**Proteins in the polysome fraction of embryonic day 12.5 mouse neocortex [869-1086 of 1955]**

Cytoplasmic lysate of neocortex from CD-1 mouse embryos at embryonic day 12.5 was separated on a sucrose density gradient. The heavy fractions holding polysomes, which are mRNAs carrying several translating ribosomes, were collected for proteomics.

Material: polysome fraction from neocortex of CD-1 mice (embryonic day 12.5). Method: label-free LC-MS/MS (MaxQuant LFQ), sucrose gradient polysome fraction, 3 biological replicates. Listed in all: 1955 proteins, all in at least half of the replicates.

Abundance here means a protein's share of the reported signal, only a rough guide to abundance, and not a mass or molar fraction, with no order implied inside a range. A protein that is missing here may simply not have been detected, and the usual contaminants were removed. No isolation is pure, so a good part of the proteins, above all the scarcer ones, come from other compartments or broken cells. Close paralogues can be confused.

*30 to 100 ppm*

| Gene | Accession |
| --- | --- |
| Acad9 | Q8JZN5 |
| Actl6a | Q9Z2N8 |
| Actr10 | Q9QZB7 |
| Actr1b | Q8R5C5 |
| Adgrg1 | Q8K209 |
| Adrm1 | Q9JKV1 |
| Afdn | Q9QZQ1 |
| Agk | Q9ESW4 |
| Agpat3 | Q9D517 |
| Agrn | A2ASQ1 |
| Ahcy | P50247 |
| Aifm1 | Q9Z0X1 |
| Aldoa | P05064 |
| Alyref/Alyref2 | O08583 |
| Anapc1 | P53995 |
| Ano6 | Q6P9J9 |
| Ap2a1 | P17426 |
| Apc2 | Q9Z1K7 |
| Apool | Q78IK4 |
| Atp11c | Q9QZW0 |
| Atp5mf | P56135 |
| Atp5mg | Q9CPQ8 |
| Atp6ap1 | Q9R1Q9 |
| Atp8a1 | P70704 |
| Bcap31 | Q61335 |
| Birc6 | O88738 |
| Ca14 | Q9WVT6 |
| Cadm1 | Q8R5M8 |
| Cadm4 | Q8R464 |
| Capza1 | Q5RKN9 |
| Cav1 | P49817 |
| Ccar2 | Q8VDP4 |
| Ccdc177 | Q3UHB8 |
| Ccdc61 | Q3UJV1 |
| Cdc23 | Q8BGZ4 |
| Cdc37 | Q61081 |
| Cdc42bpb | Q7TT50 |
| Cdk5rap3 | Q99LM2 |
| Cemip2 | Q5FWI3 |
| Chchd1 | Q9CQA6 |
| Chtop | Q9CY57 |
| Clasp1 | A0A087WRE8 |
| Cnot10 | Q8BH15 |
| Cnot3 | Q8K0V4 |
| Cnot9 | Q9JKY0 |
| Cntfr | O88507 |
| Cntn1 | P12960 |
| Copg1 | Q9QZE5 |
| Crmp1 | Q6P1J1 |
| Csde1 | Q91W50 |
| Dctn4 | Q8CBY8 |
| Ddx1 | Q91VR5 |
| Ddx17 | Q501J6 |
| Ddx23 | D3Z0M9 |
| Ddx31 | Q6NZQ2 |
| Dhrs7b | Q99J47 |
| Dlg1 | Q811D0 |
| Dynlrb1 | P62627 |
| Ebna1bp2 | Q9D903 |
| Edf1 | Q9JMG1 |
| Elob | P62869 |
| Elp2 | Q91WG4 |
| Ermp1 | Q3UVK0 |
| Extl2 | Q9ES89 |
| Fads1 | Q920L1 |
| Farsb | Q9WUA2 |
| Fis1 | Q9CQ92 |
| Fut8 | Q9WTS2 |
| Fxr1 | Q61584 |
| Galnt1 | O08912 |
| Gar1 | Q9CY66 |
| Gcn1 | E9PVA8 |
| Gkap1 | Q9JMB0 |
| Glyr1 | Q922P9 |
| Gna13 | P27601 |
| Gpc6 | Q9R087 |
| Gpr107 | Q8BUV8 |
| Gpx8 | Q9D7B7 |
| Grwd1 | Q810D6 |
| Gtf2i | Q9ESZ8 |
| Gtf3c1 | Q8K284 |
| Gtf3c4 | Q8BMQ2 |
| Hbb-bh1 | P04444 |
| Hdac2 | P70288 |
| Hnrnpab | Q99020 |
| Hnrnpl | Q8R081 |
| Hras | Q61411 |
| Hsp90b1 | P08113 |
| Hspa4 | Q61316 |
| Iap | P03975 |
| Impdh2 | P24547 |
| Insr | P15208 |
| Jakmip2 | D3YXK0 |
| Kif5c | P28738 |
| Kpna3 | O35344 |
| Lamb1 | P02469 |
| Lamtor3 | O88653 |
| Larp7 | Q05CL8 |
| Lin7c | O88952 |
| Llph | Q9D945 |
| Lpcat1 | Q3TFD2 |
| Lsg1 | Q3UM18 |
| Lsm14b | Q8CGC4 |
| M6pr | P24668 |
| Marchf5 | Q3KNM2 |
| Mboat7 | Q8CHK3 |
| Mccc1 | Q99MR8 |
| Mcm4 | P49717 |
| Mgst3 | Q9CPU4 |
| Mib1 | Q80SY4 |
| Mrc1 | Q61830 |
| Mrpl17 | Q9D8P4 |
| Mrpl20 | Q9CQL4 |
| Mrpl50 | Q8VDT9 |
| Mrpl57 | Q9CQF8 |
| Mrps11 | Q9DCA2 |
| Mrps18a | Q99N85 |
| Mrps18b | Q99N84 |
| Mrps2 | Q924T2 |
| Mrps25 | Q9D125 |
| Mrps28 | Q9CY16 |
| Mrps33 | Q9D2R8 |
| Mtarc2 | Q922Q1 |
| Mtnd5 | P03921 |
| Nap1l1 | P28656 |
| Ncan | P55066 |
| Ncapg | E9PWG6 |
| Nedd1 | P33215 |
| Nedd4l | Q8CFI0 |
| Nrcam | A0A1W2P7Y9 |
| Pabpn1 | Q8CCS6 |
| Patz1 | Q5NBY9 |
| Pdha1 | P35486 |
| Pdhb | Q9D051 |
| Pfdn2 | O70591 |
| Phgdh | Q61753 |
| Pibf1 | E9Q6K3 |
| Pigg | D3Z4I0 |
| Pigt | Q8BXQ2 |
| Plxnb1 | Q8CJH3 |
| Polr2b | Q8CFI7 |
| Pop1 | Q9D4G5 |
| Ppm1l | Q8BHN0 |
| Prkar1a | Q9DBC7 |
| Prrc2b | F8WHT3 |
| Psap | Q61207 |
| Ptdss2 | Q9Z1X2 |
| Pum1 | Q80U78 |
| Pwp1 | Q99LL5 |
| Rab8a | P55258 |
| Rangap1 | P46061 |
| Rfc3 | Q8R323 |
| Rfc5 | Q9D0F6 |
| Rhot1 | Q8BG51 |
| Rtcb | Q99LF4 |
| RTRAF | Q9CQE8 |
| Sap18 | O55128 |
| Sarm1 | Q6PDS3 |
| Scarb2 | O35114 |
| Scfd1 | Q8BRF7 |
| Set | Q9EQU5 |
| Sfxn3 | Q91V61 |
| Slc16a1 | P53986 |
| Slc1a4 | O35874 |
| Slc25a22 | Q9D6M3 |
| Slc27a4 | Q91VE0 |
| Slc39a10 | Q6P5F6 |
| Slc4a1 | P04919 |
| Slc4a7 | Q8BTY2 |
| Slc7a1 | Q09143 |
| Slc9a6 | A1L3P4 |
| Smarca4 | Q3TKT4 |
| Smarce1 | O54941 |
| Smc1a | Q9CU62 |
| Snrpd1 | P62315 |
| Soat1 | Q61263 |
| Spice1 | Q8C804 |
| Srp9 | P49962 |
| Srpk1 | O70551 |
| Srsf1 | Q6PDM2 |
| Srsf3 | P84104 |
| Srsf6 | Q3TWW8 |
| Ssbp1 | Q9CYR0 |
| St13 | Q99L47 |
| Strn | O55106 |
| Stx1b | P61264 |
| Thoc1 | Q8R3N6 |
| Timm17b | Q9Z0V7 |
| Tmed2 | Q9R0Q3 |
| Tmem33 | Q9CR67 |
| Tmtc3 | Q8BRH0 |
| Tomm20 | Q9DCC8 |
| Tor1aip1 | Q921T2 |
| Tra2a | Q6PFR5 |
| Tsc2 | Q61037 |
| Tsr1 | Q5SWD9 |
| Ttc3 | O88196 |
| Tubgcp3 | P58854 |
| U2af2 | P26369 |
| Uchl5 | Q9WUP7 |
| Ufd1 | P70362 |
| Usp7 | Q6A4J8 |
| Vps45 | P97390 |
| Wdr18 | Q4VBE8 |
| Wdr26 | Q8C6G8 |
| Wdr90 | Q6ZPG2 |
| Xpo5 | Q924C1 |
| Xpr1 | Q9Z0U0 |
| Xrcc5 | P27641 |
| Xrcc6 | P23475 |
| Xrn2 | Q9DBR1 |
| Yars | A2A7S7 |
| Yif1b | Q9CX30 |
| Yme1l1 | O88967 |
| Ywhab | Q9CQV8 |
| Ywhah | P68510 |
| Zdhhc13 | Q9CWU2 |
| Znf512 | Q69Z99 |